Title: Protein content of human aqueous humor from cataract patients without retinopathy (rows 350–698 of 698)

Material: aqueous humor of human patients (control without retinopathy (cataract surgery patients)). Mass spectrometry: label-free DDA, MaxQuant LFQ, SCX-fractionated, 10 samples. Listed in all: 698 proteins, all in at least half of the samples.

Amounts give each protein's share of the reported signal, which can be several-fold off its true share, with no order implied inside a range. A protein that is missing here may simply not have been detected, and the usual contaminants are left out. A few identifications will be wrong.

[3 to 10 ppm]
Actin, alpha skeletal muscle (ACTA1/ACTC1/ACTG2/…) [P68133]; Arylsulfatase A (ARSA) [P15289]; Arylsulfatase B (ARSB) [P15848]; Brain acid soluble protein 1 (BASP1) [P80723]; Complement C1q subcomponent subunit A (C1QA) [P02745]; Complement C1q tumor necrosis factor-related protein 3 (C1QTNF3) [Q9BXJ4]; Complement C1q tumor necrosis factor-related protein 5 (C1QTNF5) [Q9BXJ0]; Complement C1r subcomponent-like protein (C1RL) [Q9NZP8]; Cell adhesion molecule 4 (CADM4) [Q8NFZ8]; Cocaine- and amphetamine-regulated transcript protein (CARTPT) [Q16568]; C-C motif chemokine 14 (CCL14) [Q16627]; Calsyntenin-2 (CLSTN2) [Q9H4D0]; Clusterin-like protein 1 (CLUL1) [Q15846]; Collagen alpha-2(I) chain (COL1A2) [P08123]; Collectin-12 (COLEC12) [Q5KU26]; Carboxypeptidase N subunit 2 (CPN2) [P22792]; Gamma-crystallin C (CRYGC) [P07315]; Macrophage colony-stimulating factor 1 (CSF1) [P09603]; Macrophage colony-stimulating factor 1 receptor (CSF1R) [P07333].
Cystatin-M (CST6) [Q15828]; Cystatin-B (CSTB) [P04080]; Lysosomal protective protein (CTSA) [P10619]; Cathepsin F (CTSF) [Q9UBX1]; Pro-cathepsin H (CTSH) [P09668]; Cytokine-like protein 1 (CYTL1) [Q9NRR1]; Acyl-CoA-binding protein (DBI) [P07108]; Beta-defensin 1 (DEFB1) [P60022]; Deoxyribonuclease-2-alpha (DNASE2) [O00115]; Elongation factor 1-alpha 1 (EEF1A1/EEF1A1P5/EEF1A2) [P68104]; Gamma-enolase (ENO2) [P09104]; Mammalian ependymin-related protein 1 (EPDR1) [Q9UM22]; Coagulation factor X (F10) [P00742]; Coagulation factor IX (F9) [P00740]; Fetuin-B (FETUB) [Q9UGM5]; Follistatin-related protein 4 (FSTL4) [Q6MZW2]; Plasma alpha-L-fucosidase (FUCA2) [Q9BTY2]; Polypeptide N-acetylgalactosaminyltransferase 2 (GALNT2) [Q10471]; Golgi membrane protein 1 (GOLM1) [Q8NBJ4].
Transmembrane glycoprotein NMB (GPNMB) [Q14956]; Glutamate receptor 4 (GRIA4) [P48058]; Progranulin (GRN) [P28799]; Histone H2B type 2-E (H2BC21/H2BC4/H2BC12L/…) [Q16778]; Histone H4 (H4C1) [P62805]; Factor VII-activating protease (HABP2) [Q14520]; Hemoglobin subunit gamma-1 (HBG1) [P69891]; Hepatocyte growth factor activator serine protease (HGFAC) [Q04756]; Heat shock protein HSP 90-alpha (HSP90AA1) [P07900]; Heat shock 70 kDa protein 13 (HSPA13) [P48723]; Endoplasmic reticulum chaperone BiP (HSPA5) [P11021]; Heat shock cognate 71 kDa protein (HSPA8) [P11142]; Serine protease HTRA1 (HTRA1) [Q92743]; Immunoglobulin heavy variable 1-3 (IGHV1-3) [A0A0C4DH29]; Immunoglobulin heavy variable 2-26 (IGHV2-26) [A0A0B4J1V2]; Immunoglobulin heavy variable 2-70D (IGHV2-70D) [A0A0C4DH43]; Immunoglobulin heavy variable 3-13 (IGHV3-13) [P01766]; Probable non-functional immunoglobulin heavy variable 3-38 (IGHV3-38) [A0A0C4DH36]; Immunoglobulin heavy variable 4-30-2 (IGHV4-30-2) [A0A087WSY4].
Immunoglobulin heavy variable 4-4 (IGHV4-4) [A0A075B6R2]; Immunoglobulin heavy variable 5-10-1 (IGHV5-10-1) [A0A0J9YXX1]; Immunoglobulin kappa variable 1-17 (IGKV1-17) [P01599]; Immunoglobulin lambda variable 2-11 (IGLV2-11) [P01706]; Interleukin-6 receptor subunit beta (IL6ST) [P40189]; Lysosome-associated membrane glycoprotein 1 (LAMP1) [P11279]; Lipopolysaccharide-binding protein (LBP) [P18428]; Plastin-2 (LCP1) [P13796]; Ly6/PLAUR domain-containing protein 3 (LYPD3) [O95274]; Beta-mannosidase (MANBA) [O00462]; Multiple epidermal growth factor-like domains protein 8 (MEGF8) [Q7Z7M0]; Macrophage migration inhibitory factor (MIF) [P14174]; Multiple inositol polyphosphate phosphatase 1 (MINPP1) [Q9UNW1]; Hepatocyte growth factor-like protein (MST1) [P26927]; Mucin-16 (MUC16) [Q8WXI7]; Neogenin (NEO1) [Q92859]; Neurofascin (NFASC) [O94856]; Mimecan (OGN) [P20774]; Noelin (OLFM1) [Q99784].
Osteomodulin (OMD) [Q99983]; Peptidyl-glycine alpha-amidating monooxygenase (PAM) [P19021]; Papilin (PAPLN) [O95428]; Neuroendocrine convertase 2 (PCSK2) [P16519]; Peptidase inhibitor 16 (PI16) [Q6UXB8]; 5'-3' exonuclease PLD3 (PLD3) [Q8IV08]; Procollagen-lysine,2-oxoglutarate 5-dioxygenase 1 (PLOD1) [Q02809]; Peptidyl-prolyl cis-trans isomerase B (PPIB) [P23284]; Peroxiredoxin-6 (PRDX6) [P30041]; Receptor-type tyrosine-protein phosphatase gamma (PTPRG) [P23470]; Protein-tyrosine-phosphatase (PTPRS) [G8JL96]; Radixin (RDX) [P35241]; Regenerating islet-derived protein 3-alpha (REG3A) [Q06141]; Protein S100-A8 (S100A8) [P05109]; 45 kDa calcium-binding protein (SDF4) [Q9BRK5]; L-selectin (SELL) [P14151]; Semaphorin-3A (SEMA3A) [Q14563]; Semaphorin-3B (SEMA3B) [Q13214]; 14-3-3 protein sigma (SFN) [P31947].
Tyrosine-protein phosphatase non-receptor type substrate 1 (SIRPA) [P78324]; Amino acid transporter heavy chain SLC3A2 (SLC3A2) [P08195]; Band 3 anion transport protein (SLC4A1) [P02730]; VPS10 domain-containing receptor SorCS1 (SORCS1) [Q8WY21]; Stanniocalcin-2 (STC2) [O76061]; Extracellular sulfatase Sulf-2 (SULF2) [Q8IWU5]; Thy-1 membrane glycoprotein (THY1) [P04216]; Tubulin alpha-1B chain (TUBA1B/TUBA1A/TUBA3D/…) [P68363]; Tubulin beta chain (TUBB/TUBB2B/TUBB2A) [P07437]; Twisted gastrulation protein homolog 1 (TWSG1) [Q9GZX9]; Ubiquitin-60S ribosomal protein L40 (UBB) [B4DV12]; Versican core protein (VCAN) [P13611]; V-set and transmembrane domain-containing protein 2A (VSTM2A) [Q8TAG5]; WAP four-disulfide core domain protein 2 (WFDC2) [Q14508]; 14-3-3 protein epsilon (YWHAE) [P62258].

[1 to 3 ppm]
A disintegrin and metalloproteinase with thrombospondin motifs 1 (ADAMTS1) [Q9UHI8]; Annexin A1 (ANXA1) [P04083]; Annexin A5 (ANXA5) [P08758]; Apolipoprotein B-100 (APOB) [P04114]; Apolipoprotein L1 (APOL1) [O14791]; ATPase family AAA domain-containing protein 2 (ATAD2) [Q6PL18]; Renin receptor (ATP6AP2) [O75787]; UDP-GalNAc:beta-1,3-N-acetylgalactosaminyltransferase 1 (B3GALNT1) [O75752]; Beta-1,4-galactosyltransferase 1 (B4GALT1) [P15291]; Brevican core protein (BCAN) [Q96GW7]; VWFA and cache domain-containing protein 1 (CACHD1) [Q5VU97]; Soluble calcium-activated nucleotidase 1 (CANT1) [Q8WVQ1]; F-actin-capping protein subunit alpha-1 (CAPZA1) [P52907]; Carbonyl reductase [NADPH] 1 (CBR1) [P16152].
Scavenger receptor cysteine-rich type 1 protein M130 (CD163) [Q86VB7]; Complement decay-accelerating factor (CD55) [P08174]; Cadherin-13 (CDH13) [P55290]; Cadherin-5 (CDH5) [P33151]; Cadherin-6 (CDH6) [P55285]; Cell adhesion molecule-related/down-regulated by oncogenes (CDON) [Q4KMG0]; Cofilin-1 (CFL1) [P23528]; Properdin (CFP) [P27918]; Calsyntenin-3 (CLSTN3) [Q9BQT9]; Contactin-2 (CNTN2) [Q02246]; Contactin-4 (CNTN4) [Q8IWV2]; Contactin-associated protein-like 2 (CNTNAP2) [Q9UHC6]; Cochlin (COCH) [O43405]; Collagen alpha-1(II) chain (COL2A1) [P02458].
Coactosin-like protein (COTL1) [Q14019]; Probable serine carboxypeptidase CPVL (CPVL) [Q9H3G5]; C-reactive protein (CRP) [P02741]; Cystatin-S (CST4) [P01036]; DNA replication ATP-dependent helicase/nuclease DNA2 (DNA2) [P51530]; Desmoglein-2 (DSG2) [Q14126]; Pikachurin (EGFLAM) [Q63HQ2]; Eukaryotic translation initiation factor 5A-1 (EIF5A/EIF5A2/EIF5AL1) [P63241]; EMILIN-1 (EMILIN1) [Q9Y6C2]; Protein 4.2 (EPB42) [P16452]; Fibulin-5 (FBLN5) [Q9UBX5]; Fibroblast growth factor receptor 1 (FGFR1) [P11362]; Fibromodulin (FMOD) [Q06828]; Ferritin heavy chain (FTH1) [P02794].
Rab GDP dissociation inhibitor beta (GDI2) [P50395]; Gamma-glutamylcyclotransferase (GGCT) [O75223]; Lactoylglutathione lyase (GLO1) [Q04760]; Aspartate aminotransferase, cytoplasmic (GOT1) [P17174]; Phosphatidylinositol-glycan-specific phospholipase D (GPLD1) [P80108]; Prosaposin receptor GPR37 (GPR37) [O15354]; Glutathione S-transferase omega-1 (GSTO1) [P78417]; Haptoglobin-related protein (HPR) [P00739]; Heat shock protein HSP 90-beta (HSP90AB1) [P08238]; Insulin-like growth factor-binding protein 3 (IGFBP3) [P17936]; Immunoglobulin heavy constant delta (IGHD) [P01880]; Immunoglobulin heavy variable 1-24 (IGHV1-24) [A0A0C4DH33]; Immunoglobulin heavy variable 4-28 (IGHV4-28) [A0A0C4DH34]; Immunoglobulin kappa variable 6D-21 (IGKV6D-21/IGKV6D-41) [A0A0A0MT36].
Immunoglobulin lambda variable 2-18 (IGLV2-18) [A0A075B6J9]; Immunoglobulin lambda variable 3-21 (IGLV3-21) [P80748]; Interleukin-1 receptor accessory protein (IL1RAP) [Q9NPH3]; Integral membrane protein 2C (ITM2C) [Q9NQX7]; Kallikrein-11 (KLK11) [Q9UBX7]; Galectin-1 (LGALS1) [P09382]; Leucine-rich repeat, immunoglobulin-like domain and transmembrane domain-containing protein 1 (LRIT1) [Q9P2V4]; Prolow-density lipoprotein receptor-related protein 1 (LRP1) [Q07954]; Leucine-rich repeat-containing protein 4B (LRRC4B) [Q9NT99]; Latent-transforming growth factor beta-binding protein 3 (LTBP3) [Q9NS15]; Lactotransferrin (LTF) [P02788]; Ly-6/neurotoxin-like protein 1 (LYNX1) [P0DP58]; Lymphatic vessel endothelial hyaluronic acid receptor 1 (LYVE1) [Q9Y5Y7]; Epididymis-specific alpha-mannosidase (MAN2B2) [Q9Y2E5].
Cell surface glycoprotein MUC18 (MCAM) [P43121]; Midkine (MDK) [P21741]; Matrix Gla protein (MGP) [P08493]; S-methyl-5'-thioadenosine phosphorylase (MTAP) [Q13126]; Myotrophin (MTPN) [P58546]; Alpha-N-acetylglucosaminidase (NAGLU) [P54802]; Nectin-1 (NECTIN1) [Q15223]; Sialidase-1 (NEU1) [Q99519]; Tumor necrosis factor receptor superfamily member 16 (NGFR) [P08138]; Nidogen-1 (NID1) [P14543]; Neuroligin-2 (NLGN2/NLGN4Y/NLGN4X/…) [Q8NFZ4]; Nucleoside diphosphate kinase B (NME2) [P22392]; Puromycin-sensitive aminopeptidase (NPEPPS) [P55786]; Neuronal pentraxin-1 (NPTX1) [Q15818].
Neuronal pentraxin-2 (NPTX2) [P47972]; NAD(P)H dehydrogenase [quinone] 1 (NQO1) [P15559]; Neurexin-2 (NRXN2) [Q9P2S2]; Neuronal vesicle trafficking-associated protein 1 (NSG1) [P42857]; Olfactomedin-like protein 3 (OLFML3) [Q9NRN5]; Lysosomal phospholipase A and acyltransferase (PLA2G15) [Q8NCC3]; Plexin domain-containing protein 1 (PLXDC1) [Q8IUK5]; Plexin-B2 (PLXNB2) [O15031]; Palmitoyl-protein thioesterase 1 (PPT1) [P50897]; Lysosomal Pro-X carboxypeptidase (PRCP) [P42785]; Peroxiredoxin-5, mitochondrial (PRDX5) [P30044]; Proteoglycan 4 (PRG4) [Q92954]; Glucosidase 2 subunit beta (PRKCSH) [P14314]; Endothelial protein C receptor (PROCR) [Q9UNN8].
Receptor-type tyrosine-protein phosphatase F (PTPRF/PTPRD) [P10586]; Poliovirus receptor (PVR) [P15151]; Retinoic acid receptor responder protein 1 (RARRES1) [P49788]; Reticulocalbin-1 (RCN1) [Q15293]; Semaphorin-3F (SEMA3F) [Q13275]; Glia-derived nexin (SERPINE2) [P07093]; Serpin E3 (SERPINE3) [A8MV23]; Seizure 6-like protein (SEZ6L) [Q9BYH1]; Secreted frizzled-related protein 1 (SFRP1) [Q8N474]; Cyclic GMP-AMP phosphodiesterase SMPDL3A (SMPDL3A) [Q92484]; Sushi, nidogen and EGF-like domain-containing protein 1 (SNED1) [Q8TER0]; Kunitz-type protease inhibitor 2 (SPINT2) [O43291]; Transaldolase (TALDO1) [P37837]; Transmembrane protein 132A (TMEM132A) [Q24JP5].
Tenascin-R (TNR) [Q92752]; Vimentin (VIM) [P08670]; Xylosyltransferase 1 (XYLT1) [Q86Y38]; 14-3-3 protein beta/alpha (YWHAB) [P31946].

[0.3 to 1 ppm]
Lysosomal acid phosphatase (ACP2) [P11117]; Pro-adrenomedullin (ADM) [P35318]; Adipocyte enhancer-binding protein 1 (AEBP1) [Q8IUX7]; Adenosylhomocysteinase (AHCY) [P23526]; Delta-aminolevulinic acid dehydratase (ALAD) [P13716]; CD166 antigen (ALCAM) [Q13740]; Alpha-amylase 2B (AMY2B/AMY2A) [P19961]; Ankyrin-1 (ANK1) [P16157]; Arginase-1 (ARG1) [P05089].
ATP synthase F(1) complex subunit alpha, mitochondrial (ATP5F1A) [P25705]; Bleomycin hydrolase (BLMH) [Q13867]; Brother of CDO (BOC) [Q9BWV1]; C1q-related factor (C1QL1) [O75973]; Carbonic anhydrase 14 (CA14) [Q9ULX7]; Carbonic anhydrase 3 (CA3) [P07451]; Cell adhesion molecule 3 (CADM3) [Q8N126]; Macrophage-capping protein (CAPG) [P40121]; CCN family member 2 (CCN2) [P29279].
Complement factor H-related protein 3 (CFHR3/CFHR4) [Q02985]; Creatine kinase B-type (CKB) [P12277]; Collagen alpha-1(IV) chain (COL4A1/COL4A5) [P02462]; Carboxypeptidase N catalytic chain (CPN1) [P15169]; Inactive carboxypeptidase-like protein X2 (CPXM2) [Q8N436]; Alpha-crystallin B chain (CRYAB) [P02511]; Beta-crystallin A3 (CRYBA1) [P05813]; Cathepsin O (CTSO) [P43234]; Cathepsin S (CTSS) [P25774].
Epithelial discoidin domain-containing receptor 1 (DDR1) [Q08345]; Divergent protein kinase domain 1C (DIPK1C) [Q0P6D2]; Docking protein 6 (DOK6/DOK5) [Q6PKX4]; Ephrin-A1 (EFNA1) [P20827]; Ephrin-A5 (EFNA5) [P52803]; Endoplasmic reticulum aminopeptidase 1 (ERAP1) [Q9NZ08]; Ezrin (EZR) [P15311]; Coagulation factor XIII B chain (F13B) [P05160]; Fumarylacetoacetase (FAH) [P16930].
Folate receptor alpha (FOLR1) [P15328]; Ferritin light chain (FTL) [P02792]; Lysosomal alpha-glucosidase (GAA) [P10253]; N-acetylgalactosamine-6-sulfatase (GALNS) [P34059]; Polypeptide N-acetylgalactosaminyltransferase 10 (GALNT10) [Q86SR1]; Alpha-galactosidase A (GLA) [P06280]; N-acetylglucosamine-1-phosphotransferase subunit gamma (GNPTG) [Q9UJJ9]; Golgi integral membrane protein 4 (GOLIM4) [O00461]; Glutathione peroxidase 1 (GPX1) [P07203].
Heterogeneous nuclear ribonucleoproteins A2/B1 (HNRNPA2B1) [P22626]; Heterogeneous nuclear ribonucleoproteins C1/C2 (HNRNPC) [B4DSU6]; Intercellular adhesion molecule 2 (ICAM2) [P13598]; Isocitrate dehydrogenase [NADP] cytoplasmic (IDH1) [O75874]; Immunoglobulin heavy variable 2-5 (IGHV2-5) [P01817]; Immunoglobulin kappa variable 1D-16 (IGKV1D-16) [P01601]; Integrin beta-like protein 1 (ITGBL1) [O95965]; Galectin-3 (LGALS3) [P17931]; Galectin-7 (LGALS7) [P47929].
Legumain (LGMN) [Q99538]; Leucine-rich repeat and transmembrane domain-containing protein 1 (LRTM1) [Q9HBL6]; Mannosyl-oligosaccharide 1,2-alpha-mannosidase IC (MAN1C1) [Q9NR34]; Multiple epidermal growth factor-like domains protein 10 (MEGF10) [Q96KG7]; Alpha-1,3-mannosyl-glycoprotein 2-beta-N-acetylglucosaminyltransferase (MGAT1) [P26572]; Mesothelin (MSLN) [Q13421]; Myosin-9 (MYH9) [P35579]; NAD(P)H-hydrate epimerase (NAXE) [Q8NCW5]; NHL repeat-containing protein 3 (NHLRC3) [Q5JS37].
Nidogen-2 (NID2) [Q14112]; Pro-FMRFamide-related neuropeptide VF (NPVF) [Q9HCQ7]; Oligodendrocyte-myelin glycoprotein (OMG) [P23515]; Xaa-Pro dipeptidase (PEPD) [P12955]; 6-phosphogluconate dehydrogenase, decarboxylating (PGD) [P52209]; Polymeric immunoglobulin receptor (PIGR) [P01833]; Purine nucleoside phosphorylase (PNP) [P00491]; Inactive serine protease 35 (PRSS35) [Q8N3Z0]; Phosphoserine aminotransferase (PSAT1) [Q9Y617].
Receptor-type tyrosine-protein phosphatase kappa (PTPRK) [Q15262]; Parvalbumin alpha (PVALB) [P20472]; Protein S100-A1 (S100A1) [P23297]; Protein S100-A10 (S100A10) [P60903]; S-arrestin (SAG) [P10523]; Leukocyte elastase inhibitor (SERPINB1) [P30740]; Serpin B5 (SERPINB5) [P36952]; Seizure 6-like protein 2 (SEZ6L2) [Q6UXD5]; SLIT and NTRK-like protein 2 (SLITRK2) [Q9H156].
Superoxide dismutase [Mn], mitochondrial (SOD2) [P04179]; Transcobalamin-2 (TCN2) [P20062]; Trans-Golgi network integral membrane protein 2 (TGOLN2) [O43493]; Thrombospondin-1 (THBS1) [P07996]; Pro-thyrotropin-releasing hormone (TRH) [P20396]; Ubiquitin-like modifier-activating enzyme 1 (UBA1) [P22314]; Ubiquitin carboxyl-terminal hydrolase isozyme L1 (UCHL1) [P09936]; V-set and transmembrane domain-containing protein 2B (VSTM2B) [A6NLU5]; von Willebrand factor A domain-containing protein 1 (VWA1) [Q6PCB0].
WAP, Kazal, immunoglobulin, Kunitz and NTR domain-containing protein 2 (WFIKKN2) [Q8TEU8]; 14-3-3 protein gamma (YWHAG) [P61981].

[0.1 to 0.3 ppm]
Disintegrin and metalloproteinase domain-containing protein 9 (ADAM9) [Q13443]; Alpha-aminoadipic semialdehyde dehydrogenase (ALDH7A1) [P49419]; Collagen alpha-1(XV) chain (COL15A1) [P39059]; Beta-crystallin B1 (CRYBB1) [P53674]; Eukaryotic initiation factor 4A-I (EIF4A1) [P60842]; Endothelial cell-selective adhesion molecule (ESAM) [Q96AP7]; Tissue alpha-L-fucosidase (FUCA1) [P04066]; Galactocerebrosidase (GALC) [P54803].
Polypeptide N-acetylgalactosaminyltransferase 1 (GALNT1) [Q10472]; Neutral alpha-glucosidase AB (GANAB) [Q14697]; Glutathione S-transferase Mu 3 (GSTM3/GSTM5/GSTM2) [P21266]; Heme-binding protein 2 (HEBP2) [Q9Y5Z4]; HLA class I histocompatibility antigen, C alpha chain (HLA-C) [P10321]; Hypoxanthine-guanine phosphoribosyltransferase (HPRT1) [P00492]; Junctional adhesion molecule C (JAM3) [Q9BX67]; Immunoglobulin J chain (JCHAIN) [P01591].
Keratin, type I cytoskeletal 18 (KRT18) [P05783]; Keratin, type II cytoskeletal 8 (KRT8) [P05787]; Low-density lipoprotein receptor-related protein 8 (LRP8) [Q14114]; Mannose-binding protein C (MBL2) [P11226]; Moesin (MSN) [P26038]; F-box only protein 50 (NCCRP1) [Q6ZVX7]; Lithostathine-1-alpha (REG1A) [P05451]; Spectrin beta chain, erythrocytic (SPTB) [P11277].
Metalloproteinase inhibitor 3 (TIMP3) [P35625].

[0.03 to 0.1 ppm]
Ciliary neurotrophic factor receptor subunit alpha (CNTFR) [P26992]; Vascular endothelial growth factor receptor 1 (FLT1) [P17948]; Lysosomal acid glucosylceramidase (GBA1) [P04062]; Heterogeneous nuclear ribonucleoprotein A1 (HNRNPA1/HNRNPA1L3/HNRNPA1L2) [P09651]; Serpin B6 (SERPINB6) [P35237].

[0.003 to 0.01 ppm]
Vascular endothelial growth factor receptor 2 (KDR) [P35968].